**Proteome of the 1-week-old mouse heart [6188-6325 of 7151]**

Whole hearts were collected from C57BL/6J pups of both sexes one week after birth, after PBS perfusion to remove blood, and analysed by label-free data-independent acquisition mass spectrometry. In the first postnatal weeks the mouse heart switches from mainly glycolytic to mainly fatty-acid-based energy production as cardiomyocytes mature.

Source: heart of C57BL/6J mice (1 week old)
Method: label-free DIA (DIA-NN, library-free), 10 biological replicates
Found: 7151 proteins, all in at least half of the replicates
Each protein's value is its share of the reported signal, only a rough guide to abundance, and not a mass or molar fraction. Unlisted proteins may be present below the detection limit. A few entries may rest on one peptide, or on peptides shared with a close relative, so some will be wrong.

Phf3: 2.7 ppm; Wdr75: 2.7 ppm, found in 8 of 10; Taf7: 2.7 ppm, found in 6 of 10; Borcs7: 2.7 ppm, found in 5 of 10; Svip: 2.7 ppm, found in 9 of 10; Ppfibp2: 2.7 ppm; Dchs1: 2.7 ppm; Foxo3: 2.7 ppm, found in 9 of 10; Mapk12: 2.7 ppm, found in 8 of 10; Nrk: 2.7 ppm, found in 9 of 10; Cenpc: 2.7 ppm; Tmem242: 2.7 ppm; Gdpgp1: 2.7 ppm, found in 9 of 10; Med14: 2.7 ppm; Snrk: 2.7 ppm, found in 8 of 10; Tmem129: 2.7 ppm, found in 7 of 10; Rab33b: 2.7 ppm, found in 5 of 10; Hic1: 2.7 ppm, found in 8 of 10; F10: 2.7 ppm, found in 7 of 10; Stat5a: 2.7 ppm; Mepce: 2.7 ppm; Dpf3: 2.7 ppm, found in 9 of 10; Epb42: 2.7 ppm; Msmo1: 2.7 ppm, found in 6 of 10.
Hyal2: 2.7 ppm, found in 8 of 10; Mustn1: 2.7 ppm; Art4: 2.7 ppm; Ppp1r1a: 2.7 ppm, found in 6 of 10; Eef1akmt2: 2.7 ppm; Fzd2: 2.7 ppm, found in 9 of 10; Cep68: 2.7 ppm; Lnx2: 2.7 ppm; Med23: 2.7 ppm; Mettl2: 2.7 ppm; Epn3: 2.6 ppm; Ctsk: 2.6 ppm, found in 6 of 10; Baiap2l1: 2.6 ppm, found in 8 of 10; Dph5: 2.6 ppm; Fam8a1: 2.6 ppm; Pdss2: 2.6 ppm, found in 8 of 10; Rasgrf2: 2.6 ppm, found in 8 of 10; Mtnd4l: 2.6 ppm; Eri1: 2.6 ppm, found in 9 of 10; Enpp6: 2.6 ppm, found in 9 of 10; Mgrn1: 2.6 ppm; Prmt7: 2.6 ppm; Tmem120a: 2.6 ppm, found in 8 of 10; Man1b1: 2.6 ppm, found in 8 of 10.
Abcc4: 2.6 ppm, found in 8 of 10; Riox1: 2.6 ppm; Gnl2: 2.6 ppm, found in 9 of 10; Cradd: 2.6 ppm, found in 9 of 10; Suz12: 2.6 ppm; Rrp8: 2.6 ppm, found in 9 of 10; Abhd13: 2.6 ppm; Zwilch: 2.6 ppm, found in 9 of 10; Cyld: 2.6 ppm, found in 8 of 10; Kntc1: 2.6 ppm, found in 7 of 10; Srpk3: 2.6 ppm; Kdm2a: 2.6 ppm, found in 9 of 10; Gm32717: 2.6 ppm, found in 9 of 10; Rrm2b: 2.6 ppm, found in 9 of 10; Bltp3b: 2.6 ppm, found in 9 of 10; Gabarapl1: 2.6 ppm, found in 7 of 10; Arhgef11: 2.6 ppm; Map3k7: 2.6 ppm, found in 9 of 10; St3gal6: 2.6 ppm, found in 9 of 10; Cilp: 2.6 ppm; Zdhhc20: 2.6 ppm; Taf5: 2.6 ppm; Rogdi: 2.6 ppm, found in 9 of 10; Ptpn18: 2.6 ppm, found in 5 of 10.
Lsmem2: 2.6 ppm; Tyw1: 2.6 ppm, found in 9 of 10; Trim24: 2.6 ppm; Irs1: 2.6 ppm; Brd8: 2.5 ppm; Mboat2: 2.5 ppm; Gfpt2: 2.5 ppm, found in 7 of 10; Ccnh: 2.5 ppm, found in 6 of 10; Adcy9: 2.5 ppm; Tnik: 2.5 ppm, found in 8 of 10; Ankrd46: 2.5 ppm, found in 6 of 10; Utp14a: 2.5 ppm; Sec11c: 2.5 ppm; Bcl2: 2.5 ppm, found in 6 of 10; Cnksr3: 2.5 ppm, found in 8 of 10; Kng2: 2.5 ppm; Adam15: 2.5 ppm, found in 9 of 10; C8b: 2.5 ppm, found in 5 of 10; Ncoa2: 2.5 ppm; Treml1: 2.5 ppm, found in 8 of 10; Kcnj3: 2.5 ppm, found in 9 of 10; Ceacam1: 2.5 ppm; Gramd1b: 2.5 ppm, found in 7 of 10; Glb1l: 2.5 ppm, found in 5 of 10.
Pop5: 2.5 ppm, found in 8 of 10; Pex7: 2.5 ppm; Dcaf13: 2.5 ppm; Nova1: 2.5 ppm, found in 5 of 10; Ints14: 2.5 ppm; Pacs2: 2.5 ppm; Prim1: 2.5 ppm, found in 7 of 10; Nt5m: 2.5 ppm; Ankrd49: 2.5 ppm, found in 9 of 10; Arhgef10: 2.5 ppm, found in 8 of 10; Dolpp1: 2.5 ppm, found in 6 of 10; Bbx: 2.5 ppm; Cog8: 2.5 ppm, found in 7 of 10; Ctbs: 2.5 ppm, found in 8 of 10; Terf2: 2.5 ppm; Mmtag2: 2.5 ppm; Gpat4: 2.5 ppm; Gemin4: 2.5 ppm; Ung: 2.5 ppm; Atp9b: 2.5 ppm; Brpf3: 2.4 ppm, found in 8 of 10; Coprs: 2.4 ppm, found in 9 of 10; Rusf1: 2.4 ppm; Atrn: 2.4 ppm.
Med21: 2.4 ppm, found in 7 of 10; Mapkapk3: 2.4 ppm, found in 9 of 10; Dmtn: 2.4 ppm, found in 7 of 10; Nsmaf: 2.4 ppm, found in 7 of 10; Steep1: 2.4 ppm, found in 8 of 10; Tor3a: 2.4 ppm, found in 6 of 10; Smg9: 2.4 ppm; Wdtc1: 2.4 ppm; Sirt4: 2.4 ppm, found in 9 of 10; Fam171a1: 2.4 ppm, found in 8 of 10; Pdzd11: 2.4 ppm, found in 8 of 10; Coil: 2.4 ppm; Agap1: 2.4 ppm; Ccdc137: 2.4 ppm, found in 9 of 10; Wdr47: 2.4 ppm, found in 9 of 10; Rai1: 2.4 ppm; Lmod1: 2.4 ppm, found in 6 of 10; Nbn: 2.4 ppm, found in 6 of 10.